== Serum response factor-binding protein 1 (Srfbp1), Mus musculus ==

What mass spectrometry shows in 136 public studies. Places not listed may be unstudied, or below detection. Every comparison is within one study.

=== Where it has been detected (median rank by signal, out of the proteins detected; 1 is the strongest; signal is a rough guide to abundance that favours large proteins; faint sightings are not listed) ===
Th2 cells  #1700 of 7200 (1 study)
Th17 cells  #1800 of 6000 (1 study)
LLC cells  #1900 of 5500 (1 study)
pluripotent stem cells  #2300 of 7000 (1 study)
Neuro-2a cells  #2400 of 6900 (3 studies, 1500 to 2900)
BV-2 cells  #2500 of 7100 (2 studies, 1000 to 3900)
immortalized bone marrow-derived macrophages  #2200 of 5100 (3 studies, 1600 to 3200)
embryonic stem cells  #2400 of 5000 (22 studies, middle half 1800 to 2800)
Pfa1 embryonic fibroblasts  #1800 of 2800 (1 study)
BMA3.1A7 cells  #2600 of 5500 (1 study)
lymph node T cells  #2900 of 7000 (1 study)
CGR8 cells  #2700 of 6000 (1 study)
blastocyst  #2500 of 5200 (2 studies)
hepatoma cells  #3300 of 8600 (1 study)
B16-F10 cells  #3200 of 7400 (1 study)
immortalized macrophages  #2600 of 4900 (1 study)
CD8+ T cells  #3100 of 6800 (10 studies, middle half 2500 to 3600)
J774A.1 cells  #2900 of 5900 (1 study)
blood progenitor cells  #3500 of 8300 (1 study)
LM3 cells  #2900 of 5800 (1 study)
NIH-3T3 cells  #3200 of 6800 (3 studies, 1600 to 3400)
MH22a cells  #3100 of 6300 (1 study)
gonadal adipose tissue  #3200 of 6400 (1 study)
ML-1 cells  #3400 of 7000 (1 study)
Ba/F3 cells  #3100 of 5700 (1 study)
E0771 cells  #3300 of 6000 (1 study)
MIN6 cells  #3900 of 8300 (1 study)
CLU177 cells  #2800 of 4100 (1 study)
cytotoxic T cells  #3400 of 6000 (1 study)
spermatogonia  #3400 of 5900 (2 studies, 2200 to 4500)
bone marrow-derived macrophages  #4000 of 7800 (1 study)
gastruloids  #3200 of 5000 (1 study)
T cells  #3700 of 6800 (2 studies, 2800 to 4600)
embryonic fibroblasts  #3700 of 6500 (11 studies, middle half 2900 to 4100)
activated CD4+ T cells  #3000 of 4400 (1 study)
embryo head  #4000 of 7400 (1 study)
preCFU-E bone marrow progenitors  #3100 of 4400 (1 study)
CD4+ T cells  #3900 of 7100 (3 studies, 2800 to 5400)
embryo  #3500 of 5700 (1 study)
fibroblasts  #4200 of 7900 (1 study)
IMG microglial cells  #4200 of 7700 (2 studies, 3700 to 4600)
Hepa 1-6 cells  #4200 of 7800 (1 study)
RAW264.7 cells  #3300 of 4900 (3 studies, 1900 to 3400)
cortical neurons  #4400 of 8600 (1 study)
head  #3600 of 5800 (1 study)
small cell lung cancer cells  #3600 of 5700 (1 study)
small intestine  #3500 of 5200 (1 study)
posterior presomitic mesoderm  #4200 of 7400 (1 study)
anterior presomitic mesoderm  #4300 of 7500 (1 study)
somites  #4300 of 7500 (1 study)
lung adenocarcinoma cells  #3800 of 5500 (1 study)
hematopoietic progenitor cells  #4100 of 6600 (1 study)
MutuDC cells  #4300 of 6400 (1 study)
subcutaneous white adipose tissue  #4300 of 6100 (1 study)
tenocytes  #4300 of 6200 (1 study)
neuroblastoma tumor  #5000 of 8200 (2 studies, 4300 to 5700)
B cells  #4800 of 7500 (1 study)
colon epithelium (Mus musculus with Citrobacter rodentium)  #4400 of 6300 (1 study)
hepatocytes  #4900 of 7700 (2 studies, 4500 to 5300)
liver  #5100 of 7900 (3 studies, 3600 to 6800)
podocytes  #5100 of 7400 (1 study)
C2C12 cells  #5000 of 7200 (1 study)
kidney glomerulus  #5700 of 8800 (1 study)
testis  #5700 of 8600 (1 study)
kidney  #6900 of 11000 (1 study)

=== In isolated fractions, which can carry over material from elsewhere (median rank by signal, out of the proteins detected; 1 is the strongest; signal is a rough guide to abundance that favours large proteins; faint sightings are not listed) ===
embryonic stem cells, nucleus  #480 of 4900 (2 studies, 250 to 700)
pluripotent stem cells, chromatin  #570 of 5600 (1 study)
embryonic stem cells, acid-extracted histones  #280 of 1200 (1 study)
embryonic stem cells, chromatin  #800 of 3500 (5 studies, 290 to 890)
early differentiated embryonic stem cells, chromatin  #1100 of 4200 (1 study)
embryonic stem cells, nuclear extract  #1000 of 3800 (1 study)
C2C12 cells, nucleus  #1600 of 5800 (1 study)

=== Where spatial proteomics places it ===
nucleus, non-chromatin (UniProt gives cytoplasm and perinuclear region)  E14TG2a cells

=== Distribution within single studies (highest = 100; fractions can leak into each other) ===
blastocyst 100, morula 64, 8-cell embryo 54, 4-cell embryo 32, down to late 2-cell embryo 14
BV-2 cells 100, microglia 44, cultured microglia 16
fractions of neural stem cells: nucleus 100, whole 17, cytosol 9

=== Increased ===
LPS + IL-4 stimulation vs naive — primary B cells from mouse lymph nodes, activated in culture — 4.5× (n=3)
activated vs naive — primary B cells from mouse lymph nodes — 7.4× (n=3)
LPS and IL-4 (24 h) vs naive — CD19+ B cells sorted from lymph nodes of adult C57BL/6 mice — 7.6× (n=3)
anti-CD40 (40 h) vs naive — B cells purified from lymph nodes of adult C57BL/6 mice — 1.6× (n=3)
anti-CD40 + IL-4 (40 h) vs naive — B cells purified from lymph nodes of adult C57BL/6 mice — 6.4× (n=3)
anti-IgM (40 h) vs naive — B cells purified from lymph nodes of adult C57BL/6 mice — 2.8× (n=3)
anti-IgM + anti-CD40 (40 h) vs naive — B cells purified from lymph nodes of adult C57BL/6 mice — 4.6× (n=3); this study has 2 more such comparisons
CD3/CD28 activation for 24 h vs non-stimulated, empty vector — primary CD4+ T cells from mice transduced with an empty vector — 2× (n=4)
CD3/CD28 activation for 48 h vs non-stimulated, empty vector — primary CD4+ T cells from mice transduced with an empty vector — 2× (n=4)
CD3/CD28 stimulation for 48 h vs not stimulated, Foxk1 knockout — CD8+ T cells from wild-type mice — 1.9× (n=4)
CYLD-deficient vs wild-type, day 3 of reprogramming — mouse embryonic fibroblasts and early iPSC colonies during reprogramming with Yamanaka factors — 1.7× (n=3)
CYLD-deficient vs wild-type, day 4 of reprogramming — mouse embryonic fibroblasts and early iPSC colonies during reprogramming with Yamanaka factors — 2× (n=3)
day 3 vs day 0 of reprogramming, CYLD-deficient — mouse embryonic fibroblasts and early iPSC colonies during reprogramming with Yamanaka factors — 1.6× (n=3)
LPS (24 h) vs untreated, in Kdm5b knockout cells — immortalized adult-derived mouse microglial (IMG) cells — 1.7× (n=3)
LPS (6 h) vs untreated — immortalized mouse macrophages (wild type) — 1.7× (n=3)
LPS (24 h) vs untreated — immortalized mouse macrophages (wild type) — 1.5× (n=3)
LPS (6 h) vs untreated, in MARCKS knockout cells — immortalized mouse macrophages with CRISPR MARCKS knockout — 1.9× (n=3)
LPS (24 h) vs untreated, in MARCKS knockout cells — immortalized mouse macrophages with CRISPR MARCKS knockout — 1.8× (n=3)
wild-type Citrobacter rodentium infection vs uninfected — intestinal epithelial cells isolated from the colon of mice — 2.2× (n=2)
late 2-cell embryo vs late 1-cell embryo — mouse oocytes and preimplantation embryos — quantified only in late 2-cell (n=3)
low arginine vs normal arginine medium, both with DMSO — mouse MBEC4 brain microvascular endothelial cells — 1.8× (n=3)
osmotic stress (sucrose 450 mosm/L, 24 h) vs control medium, both mock transfected — mouse embryonic fibroblast (MEF) cells — 1.9× (n=5)
osmotic stress (sucrose 450 mosm/L, 24 h) vs control medium, both Bpgm knockdown — mouse embryonic fibroblast (MEF) cells — 1.9× (n=5)
Ndufs4 knockout vs non-targeting control — allograft tumors of mouse melanoma cells grown in C57BL/6 mice — 1.4× (n=4)
valinomycin vs vehicle — mouse NIH-3T3 fibroblasts — quantified only in Valinomycin (n=3)
valinomycin with oleic acid vs valinomycin alone — mouse NIH-3T3 fibroblasts — 2.3× (n=3)
IL-1β and IL-23 (psoriatic) vs IL-7 alone (homeostatic) — in vitro-expanded IL-17-producing γδ T cells from mouse lymph nodes — 1.6× (n=12)

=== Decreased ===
C. rodentium-attached vs non-attached cells, CRM12 infection at 6 dpi — EpCAM+ colonic epithelial cells sorted from distal colon of C57BL/6 mice — 1.8× (n=3)
NMDA-induced chemical LTD vs untreated — primary cortical neurons cultured from E16.5 C57BL/6 mouse embryos — 1.5× (n=4)
2i + LIF medium vs serum + LIF medium — chromatin purified by SPACE from 46C mouse embryonic stem cells — 2× (n=2)
120 h vs 0 h — mouse embryonic stem cell-derived gastruloids — 1.5× (n=3)
72 h vs 0 h — mouse embryonic stem cell-derived gastruloids — 1.6× (n=3)
96 h vs 0 h — mouse embryonic stem cell-derived gastruloids — 1.5× (n=3)

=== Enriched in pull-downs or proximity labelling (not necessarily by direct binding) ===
FLAG-C18ORF25 pull-down vs FLAG-GFP alone, basal state — anti-FLAG pull-downs from mouse C2C12 myotubes expressing FLAG-C18ORF25 vs anti-FLAG pull-downs from mouse C2C12 myotubes expressing FLAG-GFP — quantified only in WT basal (n=4)
Klf2 pull-down vs control pull-down — nuclear extracts of mouse embryonic stem cells incubated with beads — 4.1× (n=2, technical repeats)
TAF3 reader-BASU pull-down vs nuclear BASU alone — streptavidin pull-downs of nuclear lysates from mouse embryonic stem cells expressing BASU-tagged constructs — 2.7× (n=4)
FLAG-Eif4a2 isoform 1 pull-down vs empty FLAG vector — anti-FLAG pull-downs from Eif4a2-knockout mouse embryonic stem cells — quantified only in Eif4a2 iso1 (n=3)
EU-labelled vs no-EU control, 0 h of NANOG degradation — EU-RNA click-chemistry pull-downs from mouse embryonic stem cells — 2.9× (n=3)
BMAL1 pull-down vs IgG control, with benzonase — benzonase-treated chromatin immunoprecipitates from formaldehyde-crosslinked liver of C57BL/6N mice — 2.6× (n=4)
MCM2-TurboID pull-down vs control — streptavidin pull-downs of biotinylated proteins from S-phase synchronized mouse NIH3T3 cells — 140× (n=2)
POLE3-TurboID pull-down vs control — streptavidin pull-downs of biotinylated proteins from S-phase synchronized mouse NIH3T3 cells — 400× (n=2)
POLE4-TurboID pull-down vs control — streptavidin pull-downs of biotinylated proteins from S-phase synchronized mouse NIH3T3 cells — 80× (n=2)
Biotin-pd7SK pull-down vs scrambled Biotin-scr control — streptavidin pull-downs with biotinylated RNA oligonucleotides from lysate of mouse NSC-34 cells — 5.7× (n=3)

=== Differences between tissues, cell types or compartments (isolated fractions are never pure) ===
nuclear extract vs cytosolic fraction — fractions of E14 mouse embryonic stem cells — 4.4× higher (n=2)
nucleus vs whole cell input — mouse neural stem cells — 6.1× higher (n=4)
nucleus vs cytosol — mouse neural stem cells — 11× higher (n=4)

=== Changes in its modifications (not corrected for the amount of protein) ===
S261 phosphorylation (Q9CZ91): 32 °C vs 37 °C, both in 350 mOsm/l medium — quiescent primary lung fibroblasts from mice, grown to confluence in culture — 1.4× higher (n=2)
S276 phosphorylation (Q9CZ91): chronic insulin vs untreated, both insulin-stimulated — mouse 3T3-L1 adipocytes differentiated in culture — 1.7× higher (n=4)
S276 phosphorylation (Q9CZ91): EPO vs untreated, wild-type JAK2 — mouse Ba/F3 pro-B cells expressing JAK2 — 1.5× higher (n=4)